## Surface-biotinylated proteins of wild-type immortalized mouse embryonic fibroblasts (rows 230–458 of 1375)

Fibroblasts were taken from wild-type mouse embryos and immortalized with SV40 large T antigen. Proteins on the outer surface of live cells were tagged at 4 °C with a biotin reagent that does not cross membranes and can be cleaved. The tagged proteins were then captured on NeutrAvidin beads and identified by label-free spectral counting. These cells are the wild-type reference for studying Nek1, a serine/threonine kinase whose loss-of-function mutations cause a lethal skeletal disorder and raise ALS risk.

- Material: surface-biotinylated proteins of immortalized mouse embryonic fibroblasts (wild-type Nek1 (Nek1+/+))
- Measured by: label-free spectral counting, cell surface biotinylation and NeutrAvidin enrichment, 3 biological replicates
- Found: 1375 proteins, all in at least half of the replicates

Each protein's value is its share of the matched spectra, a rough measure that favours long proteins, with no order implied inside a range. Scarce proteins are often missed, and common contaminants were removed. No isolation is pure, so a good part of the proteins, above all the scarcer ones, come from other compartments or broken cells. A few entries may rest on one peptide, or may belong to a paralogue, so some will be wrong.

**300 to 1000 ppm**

- Abce1
- Abcf2
- Acadvl
- Acat1
- Aco1
- Aco2
- Acox1
- Actr1b
- Actr2
- Actr3
- Afdn
- Aifm1
- Aimp1
- Akap12
- Aldh18a1
- Aldh2
- Amacr
- Anln
- Anxa5
- Ap3d1
- Arcn1
- Asns
- Atic
- Atl3
- Atp6v1b2
- Axl
- Bag6
- Baiap2
- Caprin1
- Capza1
- Capza2
- Capzb
- Carm1
- Cat
- Cavin1
- Cdc37
- Cdc5l
- Cdh2
- Cdk1
- Ckap4
- Colgalt1
- Copb2
- Dbn1
- Dcps
- Ddb1
- Ddx1
- Decr1
- Dnaja1
- Dnm1l
- Dnm2
- Dnmt1
- Dock7
- Dpysl3
- Drg1
- Dysf
- Ecpas
- Edc4
- Eef1b
- Eif2s1
- Eif2s2
- Eif3b
- Eif3d
- Eif3f
- Eif4a1
- Eif4g1
- Elavl1
- Epb41l2
- Epha2
- Eps8
- Ezr
- Fat1
- Flii
- Ftsj3
- Fus
- G3bp1
- Ganab
- Glipr2
- Glud1
- H1-1
- Hdlbp
- Hnrnpab
- Hnrnpd
- Hnrnpm
- Hnrnpu
- Hprt1
- Hsd17b12
- Hsd17b4
- Htra2
- Huwe1
- Iars1
- Ilf2
- Ilvbl
- Itga5
- Itgav
- Itpr3
- Kank2
- Kif5b
- Larp4
- Ldha
- Lima1
- Lmnb1
- Lrp1
- Macroh2a1
- Map1b
- Mars1
- Matr3
- Mpp1
- Mprip
- Msh2
- Mtco2
- Mthfd1
- Mthfd1l
- Mthfd2
- Mybbp1a
- Naca
- Nap1l1
- Nars1
- Ndufs1
- Niban2
- Nsun2
- Nup155
- Opa1
- P4ha1
- Paics
- Pc
- Pcna
- Pdcd6ip
- Phldb2
- Picalm
- Pitrm1
- Pklr
- Plod3
- Plxnb2
- Pola1
- Ppfibp1
- Ppia
- Ppp1r12a
- Ppp2r1a
- Prdx4
- Prmt1
- Psat1
- Psmb1
- Psmb4
- Psmc1
- Psmc5
- Psmd1
- Psmd11
- Psmd14
- Psmd2
- Psmd3
- Ptgis
- Ptk7
- Rab18
- Rab1a
- Rab1b
- Rab2a
- Rab7a
- Rack1
- Rangap1
- Rbm39
- Rpl10a
- Rpl11
- Rpl21
- Rpl22
- Rpl24
- Rpl31
- Rpl5
- Rpl8
- Rpl9
- Rpn2
- Rps10
- Rps19
- Rps27
- Rsl1d1
- Rtcb
- Ruvbl1
- Ruvbl2
- Scrib
- Sec24b
- Sec31a
- Septin9
- Sf3a1
- Sf3b1
- Sf3b2
- Sf3b3
- Sfpq
- Sh3kbp1
- Shmt2
- Slc25a12
- Slc25a24
- Slc3a2
- Smc2
- Smc3
- Sorbs1
- Specc1
- Spr
- Srrt
- Ssb
- Stoml2
- Supt16h
- Tagln2
- Tars1
- Tcea1
- Tjp1
- Tmod3
- Tnks1bp1
- Tomm34
- Top2a
- Tp53
- Tpm2
- Tpp2
- Tpr
- Tuba1c
- Tubb6
- Tufm
- Twf1
- Txnl1
- Uggt1
- Umps
- Unc5b
- Upf1
- Usp9x
- Vdac1
- Vdac2
- Vdac3
- Vps35
- Wars1
- Ybx1
- Ywhaz